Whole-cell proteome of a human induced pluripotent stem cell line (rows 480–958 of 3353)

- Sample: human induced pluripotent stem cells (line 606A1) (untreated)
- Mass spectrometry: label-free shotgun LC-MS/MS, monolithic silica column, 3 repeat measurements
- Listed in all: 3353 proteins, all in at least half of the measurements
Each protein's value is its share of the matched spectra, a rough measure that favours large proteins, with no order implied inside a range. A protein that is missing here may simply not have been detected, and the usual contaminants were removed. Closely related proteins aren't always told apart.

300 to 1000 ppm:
- ABCF1
- ACAA2
- ACAT2
- ACIN1
- ACSL3
- ACSL4
- ACTR1A
- ADD1
- ADH5
- ADSL
- ADSS2
- AFDN
- AGPS
- AHSA1
- AIFM1
- ALDH2
- ALDH4A1
- ALDH9A1
- ALDOC
- ALYREF
- ANP32E
- AP1B1
- AP1G1
- AP2A1
- AP2A2
- AP3B1
- AP3D1
- APOE
- ARCN1
- ARF1
- ARFGEF1
- ARID1A
- ARMT1
- ARPC2
- ARPC4
- ASMTL
- ASNS
- ATP5F1C
- ATP5F1D
- ATP5PB
- ATP5PD
- BAG6
- BASP1
- BAZ1B
- BCAT1
- BOP1
- BSG
- BTF3
- CACYBP
- CALD1
- CALM1
- CAPN1
- CAPRIN1
- CAPZA1
- CAPZA2
- CAPZB
- CBX3
- CBX5
- CCAR1
- CDC5L
- CDH1
- CDK1
- CEBPZ
- CIAPIN1
- CNOT1
- COPE
- COPZ1
- CORO1C
- COX5A
- COX5B
- CPNE1
- CPSF2
- CPT2
- CRABP1
- CRYZ
- CSNK2A1
- CSTF3
- CTBP2
- CTNNB1
- CTPS1
- CTPS2
- CTTN
- CUL3
- CUL4B
- CUTA
- CYB5R3
- CYP51A1
- DAZAP1
- DCTN2
- DDX19A
- DDX42
- DDX46
- DDX47
- DDX50
- DEK
- DIAPH1
- DKC1
- DLAT
- DLD
- DLST
- DNAJA1
- DNAJA2
- DNAJB1
- DNAJC8
- DNMT1
- DNMT3A
- DPP3
- DPPA4
- DRG1
- DSP
- DSTN
- DYNC1LI1
- ECHS1
- EEF1B2
- EEF1E1
- EIF2S1
- EIF2S2
- EIF3I
- EIF3M
- EIF4B
- EIF4G2
- EIF4H
- EIF6
- ELAVL1
- EML4
- ENO2
- EPB41L2
- ERLIN2
- ERP44
- ESD
- ESRP1
- ETFA
- EXOSC10
- FANCI
- FARSB
- FBL
- FERMT2
- FH
- FKBP10
- FKBP3
- FKBP8
- FLOT2
- FUS
- FXR1
- G3BP1
- G3BP2
- G6PD
- GLO1
- GLRX3
- GLUD1
- GNB1
- GNL3
- GOT1
- GSN
- GTF3C1
- GTPBP4
- H2BC5
- HARS1
- HAT1
- HDAC2
- HDGF
- HDGFL2
- HEXB
- HMGB2
- HMGB3
- HMGCS1
- HNRNPA0
- HNRNPAB
- HPRT1
- HSD17B12
- HSPE1
- IARS2
- IGF2BP2
- IGF2R
- IPO9
- ISYNA1
- ITGB1
- JUP
- KARS1
- KDM1A
- KDM3B
- KPNA4
- KPNA6
- LAP3
- LARP1
- LAS1L
- LPCAT1
- LRRC40
- LSS
- MAGOHB
- MAP1B
- MAP1S
- MAT2A
- ME2
- MFGE8
- MIF
- MMS19
- MTA3
- MTCH2
- MTHFD1L
- MTREX
- MYL12A
- MYL6
- NAA15
- NACC1
- NAMPT
- NAP1L1
- NAP1L4
- NCAPD2
- NDUFS1
- NES
- NHERF1
- NIFK
- NIPSNAP1
- NLN
- NOC2L
- NOLC1
- NPC2
- NSDHL
- NT5DC1
- NT5DC2
- NUP107
- NUP160
- NUP210
- NUP214
- NUP50
- NUP62
- NUP98
- OGA
- OGDH
- OPA1
- OTUB1
- PAFAH1B3
- PAPSS1
- PCK2
- PCNA
- PDHA1
- PDHB
- PDS5A
- PDS5B
- PELP1
- PFKM
- PFKP
- PLAA
- PLIN3
- PNP
- PODXL
- POLD1
- POLR2A
- POLR2B
- POR
- PPA1
- PPAT
- PPM1G
- PPP2CB
- PRDX3
- PRKCSH
- PRMT5
- PRPF31
- PRPF40A
- PRPF6
- PRPS1
- PSMA2
- PSMA3
- PSMA5
- PSMA6
- PSMB2
- PSMB3
- PSMB5
- PSMC3
- PSMC5
- PSMC6
- PSMD3
- PSMD6
- PSMD7
- PSMD8
- PSME1
- PSME2
- PSPC1
- PTGES3
- PUM3
- PYCR2
- QPRT
- RAB11B
- RAB1A
- RAB2A
- RAD50
- RALY
- RANBP1
- RBBP7
- RBM12
- RBM25
- RBM39
- RBPMS
- RCN1
- RCN2
- RDX
- RFC3
- RFC4
- RNH1
- RPL10
- RPL13
- RPL14
- RPL17
- RPL18
- RPL22
- RPL23
- RPL23A
- RPL24
- RPL26
- RPL27
- RPL28
- RPL30
- RPL35
- RPL8
- RPRD1A
- RPS13
- RPS14
- RPS15A
- RPS19
- RPS23
- RPS25
- RPS26
- RPS27A
- RPS6
- RTCB
- RTN4
- SACM1L
- SAE1
- SALL2
- SAMHD1
- SAR1A
- SARS1
- SART1
- SART3
- SDHA
- SEC31A
- SEPHS1
- SEPTIN11
- SEPTIN2
- SEPTIN7
- SEPTIN9
- SF1
- SF3A3
- SFXN1
- SIN3A
- SLC25A3
- SLC2A1
- SMARCA1
- SMARCD1
- SMARCE1
- SMC2
- SMC4
- SMCHD1
- SMU1
- SNRNP40
- SNRPA1
- SNRPD1
- SNRPD3
- SNU13
- SOD1
- SON
- SRM
- SRP14
- SRP68
- SRRM1
- SRSF10
- SRSF3
- SRSF6
- SRSF9
- SSBP1
- ST13P4
- STAG2
- STK26
- STMN1
- SUGP2
- SUGT1
- SYMPK
- TAGLN2
- TALDO1
- TBCD
- TBL3
- TCEA1
- TCERG1
- TEX10
- THRAP3
- TIMM44
- TJP2
- TMX1
- TNKS1BP1
- TNPO3
- TOMM70
- TPM4
- TPT1
- TRA2B
- TUBB2B
- TUBB4B
- TXN
- TXNDC5
- U2SURP
- UBAP2L
- UBE2D3
- UBE2L3
- UBE2N
- UBR5
- UBTF
- UQCRC2
- USP10
- USP11
- USP14
- USP39
- UTP20
- VAT1
- VDAC3
- WARS1
- WDR12
- WDR36
- XPO7
- XPOT
- YWHAG
- ZMYM2

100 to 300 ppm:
- ACO1
- ACTL6A
- ARHGAP1
- ATP6V1A
- ATP6V1B2
- CBR1
- CBX1
- CDC73
- CIRBP
- COPS4
- COTL1
- CPSF1
- CXADR
- DPF2
- EIF3D
- EIF3F
- EMC1
- EPPK1
- ERO1A
- EXOSC8
- FUBP3
- GSPT1
- HNRNPLL
- IGFBP2
- LMAN2
- LYPLA1
- MAGED2
- MANF
- MARCKSL1
- NIPBL
- NOP2
- OAT
- P4HA1
- PABPN1
- PES1
- PFKL
- PGM1
- PNN
- PPA2
- PSMD4
- PYGB
- RFC5
- RPL38
- RPS20
- RRS1
- RSU1
- SAMM50
- SARNP
- SCFD1
- SEC23B
- SORL1
- TOMM40
- TRMT10C
- TUBA1A
- UQCRFS1
- VRTN
- WDR75
- YBX1